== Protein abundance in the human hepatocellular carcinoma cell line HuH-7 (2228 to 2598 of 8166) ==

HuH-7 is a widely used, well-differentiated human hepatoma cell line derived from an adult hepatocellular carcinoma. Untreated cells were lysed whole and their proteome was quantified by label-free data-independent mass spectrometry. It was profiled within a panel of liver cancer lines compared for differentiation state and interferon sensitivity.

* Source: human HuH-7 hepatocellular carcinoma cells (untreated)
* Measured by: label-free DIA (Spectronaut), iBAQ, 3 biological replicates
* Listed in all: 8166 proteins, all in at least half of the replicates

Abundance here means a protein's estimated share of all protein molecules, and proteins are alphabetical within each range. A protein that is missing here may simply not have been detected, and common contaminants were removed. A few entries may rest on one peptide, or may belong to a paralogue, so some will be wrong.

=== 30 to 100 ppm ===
* ABCF3 (ATP-binding cassette sub-family F member 3)
* ABI1 (Abl interactor 1)
* AGR2 (Anterior gradient protein 2 homolog)
* ARL6IP1 (ADP-ribosylation factor-like protein 6-interacting protein 1)
* CCDC134 (Coiled-coil domain-containing protein 134)
* CNPY3 (Protein canopy homolog 3)
* COMMD3 (COMM domain-containing protein 3)
* CSTF1 (Cleavage stimulation factor subunit 1)
* CTBP1 (C-terminal-binding protein 1)
* EGLN1 (Egl nine homolog 1)
* EPN1 (Epsin-1)
* EXOC7 (Exocyst complex component 7)
* GABARAP (Gamma-aminobutyric acid receptor-associated protein)
* GBA1 (Lysosomal acid glucosylceramidase)
* HELLS (Lymphoid-specific helicase)
* HIBCH (3-hydroxyisobutyryl-CoA hydrolase, mitochondrial)
* MAGT1 (Dolichyl-diphosphooligosaccharide--protein glycosyltransferase subunit MAGT1)
* MBD1 (Methyl-CpG-binding domain protein 1)
* MGMT (Methylated-DNA--protein-cysteine methyltransferase)
* MMP14 (Matrix metalloproteinase-14)
* MRPL14 (Large ribosomal subunit protein uL14m)
* MRPL22 (Large ribosomal subunit protein uL22m)
* MRPS35 (Small ribosomal subunit protein mS35)
* MRPS9 (Small ribosomal subunit protein uS9m)
* MTHFD1L (Monofunctional C1-tetrahydrofolate synthase, mitochondrial)
* NDRG3 (Protein NDRG3)
* NDUFB5 (NADH dehydrogenase [ubiquinone] 1 beta subcomplex subunit 5, mitochondrial)
* NIF3L1 (NIF3-like protein 1)
* NTPCR (Cancer-related nucleoside-triphosphatase)
* NUDT3 (Diphosphoinositol polyphosphate phosphohydrolase 1)
* NUP214 (Nuclear pore complex protein Nup214)
* PAF1 (RNA polymerase II-associated factor 1 homolog)
* PPA2 (Inorganic pyrophosphatase 2, mitochondrial)
* PPIL3 (Peptidyl-prolyl cis-trans isomerase-like 3)
* PPM1A (Protein phosphatase 1A)
* PPM1F (Protein phosphatase 1F)
* PPME1 (Protein phosphatase methylesterase 1)
* PTGR2 (Prostaglandin reductase 2)
* PVR (Poliovirus receptor)
* RAB5B (Ras-related protein Rab-5B)
* RABGGTA (Geranylgeranyl transferase type-2 subunit alpha)
* RBM42 (RNA-binding protein 42)
* RNF114 (E3 ubiquitin-protein ligase RNF114)
* RO60 (RNA-binding protein RO60)
* RPL7L1 (Ribosomal protein uL30-like)
* SDF2 (Stromal cell-derived factor 2)
* SULT1A1 (Sulfotransferase 1A1)
* TERF2IP (Telomeric repeat-binding factor 2-interacting protein 1)
* THBS1 (Thrombospondin-1)
* TMEM126A (Transmembrane protein 126A)
* UBE2E3 (Ubiquitin-conjugating enzyme E2 E3)

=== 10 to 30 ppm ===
* AAAS (Aladin)
* AAMDC (Mth938 domain-containing protein)
* AAR2 (Protein AAR2 homolog)
* ACP2 (Lysosomal acid phosphatase)
* ACSS3 (Acyl-CoA synthetase short-chain family member 3, mitochondrial)
* AFDN (Afadin)
* AHCYL1 (S-adenosylhomocysteine hydrolase-like protein 1)
* AKAP1 (A-kinase anchor protein 1, mitochondrial)
* AKAP8L (A-kinase anchor protein 8-like)
* ALAD (Delta-aminolevulinic acid dehydratase)
* ALDH6A1 (Methylmalonate-semialdehyde/malonate-semialdehyde dehydrogenase [acylating], mitochondrial)
* ALG2 (Alpha-1,3/1,6-mannosyltransferase ALG2)
* ALG5 (Dolichyl-phosphate beta-glucosyltransferase)
* ALKBH5 (RNA demethylase ALKBH5)
* AMACR (Alpha-methylacyl-CoA racemase)
* AMDHD2 (N-acetylglucosamine-6-phosphate deacetylase)
* ANAPC7 (Anaphase-promoting complex subunit 7)
* ANPEP (Aminopeptidase N)
* ARGLU1 (Arginine and glutamate-rich protein 1)
* ARHGEF1 (Rho guanine nucleotide exchange factor 1)
* ARID3B (AT-rich interactive domain-containing protein 3B)
* ARL2 (ADP-ribosylation factor-like protein 2)
* ARMC1 (Armadillo repeat-containing protein 1)
* ASL (Argininosuccinate lyase)
* ASPSCR1 (Tether containing UBX domain for GLUT4)
* ATG5 (Autophagy protein 5)
* ATL2 (Atlastin-2)
* ATP13A1 (Endoplasmic reticulum transmembrane helix translocase)
* ATP6V0C (V-type proton ATPase 16 kDa proteolipid subunit c)
* ATP6V1D (V-type proton ATPase subunit D)
* B2M (Beta-2-microglobulin)
* BCKDHA (2-oxoisovalerate dehydrogenase subunit alpha, mitochondrial)
* BID (BH3-interacting domain death agonist)
* BPNT2 (Golgi-resident adenosine 3',5'-bisphosphate 3'-phosphatase)
* BROX (BRO1 domain-containing protein BROX)
* C19orf25 (UPF0449 protein C19orf25)
* C1D (Nuclear nucleic acid-binding protein C1D)
* C2orf72 (Uncharacterized protein C2orf72)
* C6orf132 (Uncharacterized protein C6orf132)
* C9orf78 (Splicing factor C9orf78)
* CASK (Peripheral plasma membrane protein CASK)
* CASP3 (Caspase-3)
* CASP7 (Caspase-7)
* CBR3 (Carbonyl reductase [NADPH] 3)
* CDK11B (Cyclin-dependent kinase 11B)
* CDK5RAP3 (CDK5 regulatory subunit-associated protein 3)
* CEPT1 (Choline/ethanolaminephosphotransferase 1)
* CFAP20 (Cilia- and flagella-associated protein 20)
* CFDP1 (Craniofacial development protein 1)
* CHMP3 (Charged multivesicular body protein 3)
* CHMP4C (Charged multivesicular body protein 4c)
* CHST13 (Carbohydrate sulfotransferase 13)
* CLDN1 (Claudin-1)
* CLPP (ATP-dependent Clp protease proteolytic subunit, mitochondrial)
* CNN1 (Calponin-1)
* CNOT1 (CCR4-NOT transcription complex subunit 1)
* CNOT2 (CCR4-NOT transcription complex subunit 2)
* CNOT9 (CCR4-NOT transcription complex subunit 9)
* COX17 (Cytochrome c oxidase copper chaperone)
* CPPED1 (Serine/threonine-protein phosphatase CPPED1)
* CPT2 (Carnitine O-palmitoyltransferase 2, mitochondrial)
* CPVL (Probable serine carboxypeptidase CPVL)
* CRIP2 (Cysteine-rich protein 2)
* CRTAP (Cartilage-associated protein)
* CST3 (Cystatin-C)
* CUL1 (Cullin-1)
* CUL3 (Cullin-3)
* CYRIB (CYFIP-related Rac1 interactor B)
* DARS2 (Aspartate--tRNA ligase, mitochondrial)
* DCTN4 (Dynactin subunit 4)
* DCTPP1 (dCTP pyrophosphatase 1)
* DCUN1D1 (DCN1-like protein 1)
* DDX41 (Probable ATP-dependent RNA helicase DDX41)
* DDX56 (Probable ATP-dependent RNA helicase DDX56)
* DERA (Deoxyribose-phosphate aldolase)
* DLG1 (Disks large homolog 1)
* DNAJC10 (DnaJ homolog subfamily C member 10)
* DOHH (Deoxyhypusine hydroxylase)
* DPP9 (Dipeptidyl peptidase 9)
* DSP (Desmoplakin)
* DYNC1LI2 (Cytoplasmic dynein 1 light intermediate chain 2)
* DYNLT1 (Dynein light chain Tctex-type 1)
* ECE1 (Endothelin-converting enzyme 1)
* ECI2 (Enoyl-CoA delta isomerase 2)
* ECPAS (Proteasome adapter and scaffold protein ECM29)
* EDC3 (Enhancer of mRNA-decapping protein 3)
* EIF1AD (Probable RNA-binding protein EIF1AD)
* EIF2AK2 (Interferon-induced, double-stranded RNA-activated protein kinase)
* EIF2B2 (Translation initiation factor eIF2B subunit beta)
* EIF2B3 (Translation initiation factor eIF2B subunit gamma)
* EMC1 (ER membrane protein complex subunit 1)
* EPPK1 (Epiplakin)
* EPS15L1 (Epidermal growth factor receptor substrate 15-like 1)
* EPS8L2 (Epidermal growth factor receptor kinase substrate 8-like protein 2)
* EPS8L3 (Epidermal growth factor receptor kinase substrate 8-like protein 3)
* EXOSC3 (Exosome complex component RRP40)
* EXOSC5 (Exosome complex component RRP46)
* EXOSC8 (Exosome complex component RRP43)
* FADD (FAS-associated death domain protein)
* FAF1 (FAS-associated factor 1)
* FAM120A (Constitutive coactivator of PPAR-gamma-like protein 1)
* FAM98A (Protein FAM98A)
* FBXO2 (F-box only protein 2)
* FKBP9 (Peptidyl-prolyl cis-trans isomerase FKBP9)
* FN3K (Fructosamine-3-kinase)
* FNDC3B (Fibronectin type III domain-containing protein 3B)
* FTSJ3 (pre-rRNA 2'-O-ribose RNA methyltransferase FTSJ3)
* GALE (UDP-glucose 4-epimerase)
* GALNT1 (Polypeptide N-acetylgalactosaminyltransferase 1)
* GAS2 (Growth arrest-specific protein 2)
* GDF15 (Growth/differentiation factor 15)
* GGCX (Vitamin K-dependent gamma-carboxylase)
* GID8 (Glucose-induced degradation protein 8 homolog)
* GINS2 (DNA replication complex GINS protein PSF2)
* GINS3 (DNA replication complex GINS protein PSF3)
* GLTPD2 (Glycolipid transfer protein domain-containing protein 2)
* GNAI2 (Guanine nucleotide-binding protein G(i) subunit alpha-2)
* GNE (Bifunctional UDP-N-acetylglucosamine 2-epimerase/N-acetylmannosamine kinase)
* GNG5 (Guanine nucleotide-binding protein G(I)/G(S)/G(O) subunit gamma-5)
* HACD2 (Very-long-chain (3R)-3-hydroxyacyl-CoA dehydratase 2)
* HBS1L (HBS1-like protein)
* HDHD3 (Haloacid dehalogenase-like hydrolase domain-containing protein 3)
* HMBS (Porphobilinogen deaminase)
* HSPB8 (Heat shock protein beta-8)
* HUWE1 (E3 ubiquitin-protein ligase HUWE1)
* HYI (Putative hydroxypyruvate isomerase)
* IMP3 (U3 small nucleolar ribonucleoprotein protein IMP3)
* IWS1 (Protein IWS1 homolog)
* KDM1A (Lysine-specific histone demethylase 1A)
* KLC1 (Kinesin light chain 1)
* KLC4 (Kinesin light chain 4)
* KPNA6 (Importin subunit alpha-7)
* LAMC1 (Laminin subunit gamma-1)
* LIG3 (DNA ligase 3)
* LNPK (Endoplasmic reticulum junction formation protein lunapark)
* LRP1 (Prolow-density lipoprotein receptor-related protein 1)
* LRRFIP1 (Leucine-rich repeat flightless-interacting protein 1)
* LSM14A (Protein LSM14 homolog A)
* LYPLAL1 (Lysophospholipase-like protein 1)
* MAIP1 (m-AAA protease-interacting protein 1, mitochondrial)
* MAP1B (Microtubule-associated protein 1B)
* MAPK14 (Mitogen-activated protein kinase 14)
* MAPRE2 (Microtubule-associated protein RP/EB family member 2)
* MCRIP1 (Mapk-regulated corepressor-interacting protein 1)
* MEAF6 (Chromatin modification-related protein MEAF6)
* MGAT2 (Alpha-1,6-mannosyl-glycoprotein 2-beta-N-acetylglucosaminyltransferase)
* MIEF1 (Mitochondrial ribosome and complex I assembly factor AltMIEF1)
* MLF2 (Myeloid leukemia factor 2)
* MOCS2 (Molybdopterin synthase sulfur carrier subunit)
* MORF4L2 (Mortality factor 4-like protein 2)
* MRE11 (Double-strand break repair protein MRE11)
* MRPL1 (Large ribosomal subunit protein uL1m)
* MRPL19 (Large ribosomal subunit protein bL19m)
* MRPL34 (Large ribosomal subunit protein bL34m)
* MRPL39 (Large ribosomal subunit protein mL39)
* MRPL48 (Large ribosomal subunit protein mL48)
* MRPL53 (Large ribosomal subunit protein mL53)
* MRPS11 (Small ribosomal subunit protein uS11m)
* MRPS15 (Small ribosomal subunit protein uS15m)
* MRPS2 (Small ribosomal subunit protein uS2m)
* MRPS25 (Small ribosomal subunit protein mS25)
* MRPS31 (Small ribosomal subunit protein mS31)
* MRRF (Ribosome-recycling factor, mitochondrial)
* MSH6 (DNA mismatch repair protein Msh6)
* MSMO1 (Methylsterol monooxygenase 1)
* MTHFD2 (Bifunctional methylenetetrahydrofolate dehydrogenase/cyclohydrolase, mitochondrial)
* MYO18A (Unconventional myosin-XVIIIa)
* NACAD (NAC-alpha domain-containing protein 1)
* NAT10 (RNA cytidine acetyltransferase)
* NCAPD2 (Condensin complex subunit 1)
* NCK1 (SH2/SH3 adapter protein NCK1)
* NDUFAB1 (Acyl carrier protein, mitochondrial)
* NDUFS7 (NADH dehydrogenase [ubiquinone] iron-sulfur protein 7, mitochondrial)
* NECAP2 (Adaptin ear-binding coat-associated protein 2)
* NELFB (Negative elongation factor B)
* NFKB2 (Nuclear factor NF-kappa-B p100 subunit)
* NIBAN2 (Protein Niban 2)
* NME3 (Nucleoside diphosphate kinase 3)
* NOC2L (Nucleolar complex protein 2 homolog)
* NOLC1 (Nucleolar and coiled-body phosphoprotein 1)
* NOP53 (Ribosome biogenesis protein NOP53)
* NPLOC4 (Nuclear protein localization protein 4 homolog)
* NPTN (Neuroplastin)
* NR2C2AP (Nuclear receptor 2C2-associated protein)
* NRDC (Nardilysin)
* NRM (Nurim)
* NT5C (5'(3')-deoxyribonucleotidase, cytosolic type)
* NUBPL (Iron-sulfur cluster transfer protein NUBPL)
* NUCB1 (Nucleobindin-1)
* NUDT2 (Bis(5'-nucleosyl)-tetraphosphatase [asymmetrical])
* NUMA1 (Nuclear mitotic apparatus protein 1)
* NUP107 (Nuclear pore complex protein Nup107)
* NUP133 (Nuclear pore complex protein Nup133)
* NUP37 (Nucleoporin Nup37)
* NUP98 (Nuclear pore complex protein Nup98-Nup96)
* OGFR (Opioid growth factor receptor)
* OPA1 (Dynamin-like GTPase OPA1, mitochondrial)
* OXA1L (Mitochondrial inner membrane protein OXA1L)
* P3H1 (Prolyl 3-hydroxylase 1)
* PAPOLA (Poly(A) polymerase alpha)
* PATL1 (Protein PAT1 homolog 1)
* PCCA (Propionyl-CoA carboxylase alpha chain, mitochondrial)
* PDCL3 (Phosducin-like protein 3)
* PEF1 (Peflin)
* PELP1 (Proline-, glutamic acid- and leucine-rich protein 1)
* PITPNA (Phosphatidylinositol transfer protein alpha isoform)
* PKP2 (Plakophilin-2)
* PLAA (Phospholipase A-2-activating protein)
* PLBD2 (Putative phospholipase B-like 2)
* PMM1 (Phosphomannomutase 1)
* PNPT1 (Polyribonucleotide nucleotidyltransferase 1, mitochondrial)
* POLR2A (DNA-directed RNA polymerase II subunit RPB1)
* POLR2I (DNA-directed RNA polymerase II subunit RPB9)
* PPIL2 (RING-type E3 ubiquitin-protein ligase PPIL2)
* PPIL4 (Peptidyl-prolyl cis-trans isomerase-like 4)
* PPP1R11 (E3 ubiquitin-protein ligase PPP1R11)
* PPP2R1B (Serine/threonine-protein phosphatase 2A 65 kDa regulatory subunit A beta isoform)
* PPP2R5D (Serine/threonine-protein phosphatase 2A 56 kDa regulatory subunit delta isoform)
* PPP3CA (Protein phosphatase 3 catalytic subunit alpha)
* PRCP (Lysosomal Pro-X carboxypeptidase)
* PREB (Guanine nucleotide-exchange factor SEC12)
* PROM1 (Prominin-1)
* PRPS2 (Ribose-phosphate pyrophosphokinase 2)
* PSMG1 (Proteasome assembly chaperone 1)
* PTCD3 (Small ribosomal subunit protein mS39)
* PTP4A1 (Protein tyrosine phosphatase type IVA 1)
* PURA (Transcriptional activator protein Pur-alpha)
* Q6ZSR9 (Uncharacterized protein FLJ45252)
* RAB13 (Ras-related protein Rab-13)
* RAB3GAP1 (Rab3 GTPase-activating protein catalytic subunit)
* RAB3GAP2 (Rab3 GTPase-activating protein non-catalytic subunit)
* RAB43 (Ras-related protein Rab-43)
* RABAC1 (Prenylated Rab acceptor protein 1)
* RAD50 (DNA repair protein RAD50)
* RBM22 (Pre-mRNA-splicing factor RBM22)
* RBM26 (RNA-binding protein 26)
* RFC3 (Replication factor C subunit 3)
* RFWD3 (E3 ubiquitin-protein ligase RFWD3)
* RGN (Regucalcin)
* RHOC (Rho-related GTP-binding protein RhoC)
* RIMOC1 (RAB7A-interacting MON1-CCZ1 complex subunit 1)
* RIOX2 (Ribosomal oxygenase 2)
* RNASEH2A (Ribonuclease H2 subunit A)
* RNF181 (E3 ubiquitin-protein ligase RNF181)
* RPLP0P6 (Putative ribosomal protein uL10-like)
* RPS19BP1 (Active regulator of SIRT1)
* RRAS (Ras-related protein R-Ras)
* RRP1B (Ribosomal RNA processing protein 1 homolog B)
* RTN4IP1 (NAD(P)H oxidoreductase RTN4IP1, mitochondrial)
* S100A4 (Protein S100-A4)
* SAMM50 (Sorting and assembly machinery component 50 homolog)
* SARDH (Sarcosine dehydrogenase, mitochondrial)
* SCRIB (Protein scribble homolog)
* SCYL1 (N-terminal kinase-like protein)
* SCYL2 (SCY1-like protein 2)
* SEC23B (Protein transport protein Sec23B)
* SELENOH (Selenoprotein H)
* SELENOI (Ethanolaminephosphotransferase 1)
* SERF2 (Small EDRK-rich factor 2)
* SH3BGRL2 (SH3 domain-binding glutamic acid-rich-like protein 2)
* SH3GLB1 (Endophilin-B1)
* SHMT1 (Serine hydroxymethyltransferase, cytosolic)
* SLC12A2 (Solute carrier family 12 member 2)
* SLC35A4 (SLC35A4 upstream open reading frame protein)
* SMARCE1 (SWI/SNF-related matrix-associated actin-dependent regulator of chromatin subfamily E member 1)
* SMCHD1 (Structural maintenance of chromosomes flexible hinge domain-containing protein 1)
* SNAPIN (SNARE-associated protein Snapin)
* SNX9 (Sorting nexin-9)
* SOX13 (Transcription factor SOX-13)
* SPAG9 (C-Jun-amino-terminal kinase-interacting protein 4)
* SRA1 (Steroid receptor RNA activator 1)
* SSU72 (RNA polymerase II subunit A C-terminal domain phosphatase SSU72)
* STAT3 (Signal transducer and activator of transcription 3)
* STAU2 (Double-stranded RNA-binding protein Staufen homolog 2)
* SVBP (Small vasohibin-binding protein)
* TACC1 (Transforming acidic coiled-coil-containing protein 1)
* TBCE (Tubulin-specific chaperone E)
* TBL2 (Transducin beta-like protein 2)
* TFB2M (Dimethyladenosine transferase 2, mitochondrial)
* THOC1 (THO complex subunit 1)
* THOC6 (THO complex subunit 6)
* TM9SF3 (Transmembrane 9 superfamily member 3)
* TMED4 (Transmembrane emp24 domain-containing protein 4)
* TMED7 (Transmembrane emp24 domain-containing protein 7)
* TMEM11 (Transmembrane protein 11, mitochondrial)
* TMEM128 (Transmembrane protein 128)
* TMEM214 (Transmembrane protein 214)
* TMEM230 (Transmembrane protein 230)
* TMEM263 (Transmembrane protein 263)
* TMT1B (Thiol S-methyltransferase TMT1B)
* TOMM6 (Mitochondrial import receptor subunit TOM6 homolog)
* TPM2 (Tropomyosin beta chain)
* TRIM71 (E3 ubiquitin-protein ligase TRIM71)
* TRIP13 (Pachytene checkpoint protein 2 homolog)
* TSSC4 (U5 small nuclear ribonucleoprotein TSSC4)
* TXLNG (Gamma-taxilin)
* UAP1L1 (UDP-N-acetylhexosamine pyrophosphorylase-like protein 1)
* UBA3 (NEDD8-activating enzyme E1 catalytic subunit)
* UBAP2 (Ubiquitin-associated protein 2)
* UBE2L6 (Ubiquitin/ISG15-conjugating enzyme E2 L6)
* UBE2O ((E3-independent) E2 ubiquitin-conjugating enzyme)
* UBE2R2 (Ubiquitin-conjugating enzyme E2 R2)
* UCK2 (Uridine-cytidine kinase 2)
* UNG (Uracil-DNA glycosylase)
* URI1 (Unconventional prefoldin RPB5 interactor 1)
* UTP14A (U3 small nucleolar RNA-associated protein 14 homolog A)
* VPS28 (Vacuolar protein sorting-associated protein 28 homolog)
* VTI1B (Vesicle transport through interaction with t-SNAREs homolog 1B)
* WDR82 (WD repeat-containing protein 82)
* WIPF2 (WAS/WASL-interacting protein family member 2)
* XRCC1 (DNA repair protein XRCC1)
* YARS2 (Tyrosine--tRNA ligase, mitochondrial)
* YJU2 (Splicing factor YJU2)
* YTHDF2 (YTH domain-containing family protein 2)
* ZC3H14 (Zinc finger CCCH domain-containing protein 14)
* ZC3HAV1L (Zinc finger CCCH-type antiviral protein 1-like)
* ZCCHC3 (Zinc finger CCHC domain-containing protein 3)
* ZNF593 (Zinc finger protein 593)
* ZPR1 (Zinc finger protein ZPR1)
* ZRANB2 (Zinc finger Ran-binding domain-containing protein 2)